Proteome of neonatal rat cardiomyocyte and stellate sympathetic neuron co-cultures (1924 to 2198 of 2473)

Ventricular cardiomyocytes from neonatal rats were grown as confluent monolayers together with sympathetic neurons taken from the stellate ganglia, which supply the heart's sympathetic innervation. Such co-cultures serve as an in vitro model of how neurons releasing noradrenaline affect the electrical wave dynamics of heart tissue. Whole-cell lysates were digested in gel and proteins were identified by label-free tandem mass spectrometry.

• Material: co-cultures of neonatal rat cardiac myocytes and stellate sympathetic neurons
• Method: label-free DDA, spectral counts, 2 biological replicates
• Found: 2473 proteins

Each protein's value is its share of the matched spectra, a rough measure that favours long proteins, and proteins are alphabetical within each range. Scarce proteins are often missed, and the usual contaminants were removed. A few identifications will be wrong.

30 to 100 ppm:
SH3 domain-binding glutamic acid-rich-like protein 1 (A0A8I6GHH3); Aaas [A0ABK0LBY3]; AABR07006724.1 [A0ABK0M8L4]; Abcb6 [O70595]; Abcg3l2 [A0A0G2JTZ9]; Acad10 [A0ABZ3NNP8]; Adss1 [A0A8I6G9X7]; Agfg1 [Q4KLH5]; Anapc5 [A1L1K3]; Ank2 [F1M5N3].
Anp32a [P49911]; Aox3 [Q5QE80]; Ap1s1_predicted [A6J051]; Apeh [P13676]; Arfip1 [Q9JHU5]; Arhgef7 [O55043]; Arpc5 [Q4KLF8]; Atp5f1d [P35434]; Atp5pf [P21571]; B3glct [A0ABK0LW29].
Babam2 [Q6P7Q1]; Bag2 [A0ABK0LSR0]; Banf1 [Q9R1T1]; Bax [Q63690]; Bcas2 [F7F5E6]; Bckdhb [P35738]; Bnip2 [A0A0G2K1P3]; Brix1 [Q4QQT6]; Spectrin alpha chain, non-erythrocytic 1 (C9EH87); Camk2g [P11730].
Cd163 [A0A0G2JVY2]; Cd38 [Q64244]; Cd59 [P27274]; Cd63 [P28648]; Celf1 [Q4QQT3]; Cherp [D3ZAX5]; Chp1 [P61023]; Ciapin1 [Q5XID1]; Clta [P08081]; Comtd1_predicted [A6KKT6].
Copz1 [A0A8I6GK73]; Coq6 [Q68FU7]; Coq8b [Q6AY19]; Cpsf2 [A0A0G2KA08]; Crk [Q63768]; Ctsh [P00786]; Dctn4 [Q9QUR2]; Dcun1d5 [Q5PPL2]; Ddx18 [Q5XHY0]; Ddx27 [B1H269].
Ddx42 [A0A8I5ZLP6]; Ddx50 [D3ZG48]; Dhodh [Q63707]; Dhrs1 [F7F1T8]; Drg2 [A0A0G2KAI8]; Ece1 [P42893]; Edf1 [P69736]; Efemp1 [O35568]; Eif1 [A0ABK0KVZ2]; Eif3j [A0JPM9].
Eif4h [Q5XI72]; Eif6 [Q3KRD8]; Eloc [P83941]; Emc8 [Q5FVL2]; Eml2 [Q6P6T4]; Ephb4 [M0RDA4]; Ephx1 [P07687]; Erh [A0A8I6GLN9]; Ermp1 [Q6UPR8]; Fahd1 [Q6AYQ8].
Fam210a [Q5XIJ4]; Fam3c [Q810F4]; Farp1 [F1LYQ8]; Fdx1 [P24483]; Fech_predicted [A6IXN9]; Fen1 [Q5XIP6]; Fgl2 [A6K5C1]; Fkbp15 [A0A8I6A7U0]; Fndc3a [A0A8I6AXU9]; Fnta [Q04631].
Fstl1 [Q62632]; Gale [P18645]; Gcdh [A6IY64]; Gfpt1 [P82808]; Gja1 [P08050]; Glrx5 [D4ADD7]; Gmfb [Q63228]; Gmppa [Q5XIC1]; Gnpda1 [A0A8I6AB87]; Golga2 [Q62839].
Gorasp1 [O35254]; Gpaa1 [F7EVW7]; Gsk3a [P18265]; Gstk1 [P24473]; Gstm5 [Q9Z1B2]; Gtf2f1 [Q6AY96]; Gtf2i [Q5U2Y1]; Gyg1 [O08730]; Hbs1l [Q6AXM7]; Hdgfl2 [Q925G1].
Heatr1 [M0R3U0]; Hebp1 [A0A9K3Y6Z3]; Hhatl [D4A9P9]; Hpcal1 [P62749]; Hspa13 [O35162]; Htra2 [F7FLZ6]; Iah1 [Q711G3]; Idi1 [O35760]; Il6st [P40190]; Impdh1 [D3ZLZ7].
Ints3 [D3ZUT9]; Ints4 [A0ABK0LSN0]; Irf2bpl [Q5EIC4]; Isyna1 [Q6AYK3]; Itm2b [Q5XIE8]; Lamtor1 [Q6P791]; Larp7 [Q5XI01]; Las1l [A0A096MJM8]; Lclat1 [A0ABK0LNG8]; Ldlr [P35952].
LOC120094610 [A0ABK0LU34]; Lox [P16636]; Lpcat1 [Q1HAQ0]; Lrrc32 [A0ABK0M039]; Lsm2 [A6KTP7]; Ltn1 [F1M9Q3]; Luc7l3 [D3ZFB2]; Lyar [Q6AYK5]; Mcm2 [D3ZP96]; Mcm6 [Q62724].
Mest [Q6P5P5]; Mfn1 [Q8R4Z9]; Mia2 [A0A8I5ZSK4]; Mlycd [Q920F5]; Mms19 [M0R6T4]; Mmut [D3ZKG1]; Mob4 [Q9QYW3]; Mpv17 [Q5BK62]; Mrpl12 [D3ZXF9]; Mrpl19 [A6IAH2].
Mrpl37 [Q6AXT0]; Mrpl41 [Q5BJX1]; Mrps22 [Q0D2L2]; Mrps27 [D4A3E8]; Mrps35 [A0ABK0LF84]; Mrps9 [A6INQ7]; Msi2 [A0A8I6GG20]; Mt-atp8 [P11608]; Mta1 [Q62599]; Mtpn [P62775].
Mxra7 [A0ABK0M2I8]; Mxra8 [Q5XI43]; Nagk [P81799]; Nat10 [A6HNS0]; Ndufa4l2 [D3ZXX8]; Ndufaf4 [Q9NQR8]; Ndufb1 [P0DN35]; Ndufc2 [A6I691]; Nedd8 [Q71UE8]; Nfix [A0ABK0L5U4].
Nfs1 [Q99P39]; Nfu1 [D3ZA85]; Nhlrc3 [A6JV97]; Noc2l [E9PTF3]; Noc3l [A0A8I6AC09]; Nop2 [D4ACW1]; Npc1 [G3V7K5]; Nrbp1 [A0A8I6GAD6]; Nt5dc2 [Q6Q0N3]; Nutf2 [P61972].
Ostf1 [Q6P686]; Oxsr1 [A0A8I5ZNK2]; P2rx4 [P51577]; Pafah1b2 [O35264]; Pafah1b3 [O35263]; Paip1 [A0A0G2JVP5]; Pawr [Q62627]; Pdap1 [Q62785]; Pdia5 [Q5I0H9]; Pdxk [O35331].
Pfn2 [Q9EPC6]; Pitpnb [P53812]; Pln [P61016]; Ppme1 [Q4FZT2]; Ppp1r12b [A6ICC9]; Ppp2r5c [A0A8I6A0C3]; Ppp6c [Q64620]; Preb [Q9WTV0]; Prkaa1 [P54645]; Prkacb [P68182].
Prkca [P05696]; Prpf4 [D4A7J8]; Ptpa [A0ABK0L0P6]; Ptpn1 [P20417]; Pxn [Q66H76]; Pyroxd2 [Q68FT3]; Rab13 [P35286]; Rab23 [D3ZRM5]; Ranbp3 [A0A8I5ZVI9]; Rbbp6 [A0ABK0LEQ4].
Rbm26 [D3ZRC3]; Rbm3 [Q925G0]; Rbpms [A0A8I6G705]; rCG_26696 [A6HMI4]; rCG_33529 [A6HIL3]; rCG_39117 [A6JXV3]; rCG_45963 [A6ID68]; rCG_51106 [A6IY47]; rCG_52580 [A6IRH5]; rCG_53732 [A6JAC4].
rCG_53736 [A6J9C1]; Renbp [P51607]; Ro60 [A0ABK0LK12]; Rrs1 [A1A5P2]; Rsn [A6J139]; Sacs [D4A1D3]; Sbds [Q5RK30]; Scamp1 [P56603]; Sephs1 [A6JLZ9]; Setd3 [G3V6U9].
Sf3b4 [Q6AYL5]; Shoc2 [Q6AYI5]; Siae [P82450]; Skic2 [A0ABK0KVJ4]; Slc12a9 [Q66HR0]; Slc26a11 [F1M067]; Slc2a4 [P19357]; Slc35b1 [Q6V7K3]; Slc35b2 [F7FLA1]; Smtn [A6IKC2].
Snrpd1 [A6KNE7]; Sntb1 [A6HRH8]; Snx18 [D3ZZ38]; Snx9 [A0A8I6A3C7]; Spag9 [A0A0G2K6E8]; Spr [P18297]; Spryd4 [Q4FZT8]; Srpk1 [A0A9K3Y6Q8]; Ssr1 [Q7TPJ0]; Stam [A0A0G2K9W6].
Stxbp3 [Q99PV2]; Sumo1 [Q5I0H3]; Synj2bp [Q9WVJ4]; Tapbp [A0ABK0LGP5]; Tbc1d9b [F1LRL4]; Tbca [Q6PEC1]; Tbcd [A0A8I5ZJB6]; Tfam [Q91ZW1]; Thoc6 [Q6AY87]; Tmem126a [Q5HZA9].
Tmlhe [Q91ZW6]; Tmt1a [Q3KRE2]; Tnc [A0A8I6ARC1]; Triobp [A0ABK0LC42]; Tsfm [Q9QYU2]; U2surp [A0A8I5ZXP5]; Uba3 [Q99MI7]; Ube4b [A0A8I6GAW9]; Ubtf [P25977]; Ubxn1 [Q499N6].
Ufsp2 [Q5XIB4]; Vcam1 [P29534]; Vkorc1l1 [Q6TEK3]; Vldlr [P98166]; Vps13a [A0A8I5ZVN0]; Vps18 [F7F0E9]; Vti1b [P58200]; Vwa8 [A0A0G2K3W1]; Washc2 [Q80X08]; Xpo5 [A0A8I6AKL8].
Xpo7 [A0A0G2JWA3]; Xpr1 [A0A8I6GL93]; Ybx3 [Q62764]; Zc3h15 [Q6U6G5]; Zfp638 [A0ABK0LYF2].